== OAC1 (Mitochondrial oxaloacetate transport protein), Saccharomyces cerevisiae ==

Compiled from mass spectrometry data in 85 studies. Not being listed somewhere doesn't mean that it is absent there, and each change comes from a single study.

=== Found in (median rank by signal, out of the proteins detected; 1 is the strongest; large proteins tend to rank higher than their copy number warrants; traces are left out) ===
- cultured cells [#830 of 3200 (68 studies, middle half 620 to 1300)]

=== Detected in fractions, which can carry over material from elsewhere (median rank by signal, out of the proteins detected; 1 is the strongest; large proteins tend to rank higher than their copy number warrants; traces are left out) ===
- cultured cells, mitochondria [#130 of 2600 (7 studies, 77 to 280)]
- cultured cells, 3,000 g pellet [#220 of 3900 (1 study)]
- cultured cells, 1,000 g pellet [#260 of 3900 (1 study)]
- cultured cells, nucleus [#310 of 3300 (1 study)]
- cultured cells, insoluble fraction [#400 of 2800 (1 study)]
- cultured cells, carbonate-washed membranes [#420 of 2900 (1 study)]
- cultured cells, ribosomes [#380 of 1900 (1 study)]
- cultured cells, vacuolar membrane [#460 of 2600 (1 study)]
- cultured cells, 6,000 g pellet [#650 of 4000 (1 study)]
- cultured cells, crude membranes [#960 of 3500 (1 study)]
- cultured cells, chromatin [#1200 of 4600 (1 study)]

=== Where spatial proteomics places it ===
- mitochondrion [yeast cells]

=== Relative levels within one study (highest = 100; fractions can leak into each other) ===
- fractions of cultured cells: ER membranes, Rtn1 immunoisolation 100, carbonate-washed membranes 98, crude membranes 44, whole 24
- fractions of cultured cells: 3,000 g pellet 100, 1,000 g pellet 82, 6,000 g pellet 26, cytosol 1, down to 12,000 g pellet 1

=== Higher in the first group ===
- Saccharomyces cerevisiae anchor-away strain cells; Hsf1 depletion with Msn2/Msn4 deletion vs control strain, at 25 °C: 1.8x (n=3)
- Saccharomyces cerevisiae anchor-away strain cells; Hsf1 depletion with Msn2/Msn4 deletion vs control strain, at 37 °C for 30 min: 1.8x (n=3)
- Saccharomyces cerevisiae anchor-away strain cells; Hsf1 depletion with Msn2/Msn4 deletion vs control strain, at 42 °C for 30 min: 1.7x (n=3)
- Saccharomyces cerevisiae BY4741 rrp6 deletion cells vs Saccharomyces cerevisiae BY4741 wild-type cells; rrp6 deletion vs wild type, both naive: 2.1x (n=4)
- Saccharomyces cerevisiae cells; gid4 deletion vs wild type, both on glucose: 2x (n=4)
- Saccharomyces cerevisiae cells; gid9 deletion vs wild type, both on glucose: 1.9x (n=4)
- haploid Saccharomyces cerevisiae cells grown in SCD medium; prior heat shock vs no heat shock, 1 h glucose starvation with antimycin A: 1.8x (n=4)

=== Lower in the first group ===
- wild-type Saccharomyces cerevisiae cells grown in SCD medium; tunicamycin (4 h) vs untreated: 1.6x (n=4)
- Saccharomyces cerevisiae cells grown in synthetic complete glucose medium; ups1Δ vs wild type: 2x (n=4)
- Saccharomyces cerevisiae cells; 37 °C for 60 min vs 25 °C, Hsf1-depleted Msn2/4-deleted cells: 2.8x (n=3)
- Saccharomyces cerevisiae W303-derived yeast cells; atg13 deletion vs wild type, both under nitrogen starvation: 1.6x (n=3)
- clarified lysate of Saccharomyces cerevisiae BY4742 cells from log-phase culture; desiccated and rehydrated soluble fraction vs total lysate: 8.9x (n=3)
- Saccharomyces cerevisiae cells; ethanol vs glucose as carbon source, wild type: quantified only in WT glucose (n=4)
- whole cells of Saccharomyces cerevisiae strain BY4741; oleate vs glucose as carbon source: 2.1x (n=4)
- mitochondria isolated from Saccharomyces cerevisiae YPH499 cells; 37 °C vs 23 °C in wild type: 3.5x (n=4)

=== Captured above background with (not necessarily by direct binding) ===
- GFP-trap pull-downs from Saccharomyces cerevisiae W303 cells; Mcm4-GFP pull-down vs untagged control, both untreated: 2.6x (n=4)
- anti-V5 pull-downs of V5-Pdr3 from W303 yeast cells vs anti-V5 pull-downs from W303 yeast cells (no V5 tag control); V5-Pdr3 pull-down vs untagged control, both under import stress: 2.4x (n=2)
- Protein A affinity purifications from Saccharomyces cerevisiae mitochondria; Mic60-PA pull-down vs untagged wild-type control: 8.3x (n=4)
- Psd1-His containing complexes from mitochondria of Saccharomyces cerevisiae; Psd1-His vs untagged wild type: 11x (n=4)
- streptavidin pull-downs of biotinylated proteins from isolated mitochondria of Saccharomyces cerevisiae; intermembrane space APEX vs no APEX, wild type: 3.7x (n=4)

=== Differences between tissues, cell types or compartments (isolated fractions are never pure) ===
- high-speed sedimentation fractions of cross-linked lysate of Saccharomyces cerevisiae cells expressing Myc-tagged Tpk3; pellet vs supernatant fraction, unstressed: 1.7x higher (n=3)
- Saccharomyces cerevisiae cells expressing Elo3 bait grown in SCD complete medium; Elo3-isolated ER membranes vs whole cell lysate: 5.1x higher (n=3)
- Saccharomyces cerevisiae cells expressing Rtn1 bait grown in SCD complete medium; Rtn1-isolated ER membranes vs whole cell lysate: 4.9x higher (n=3)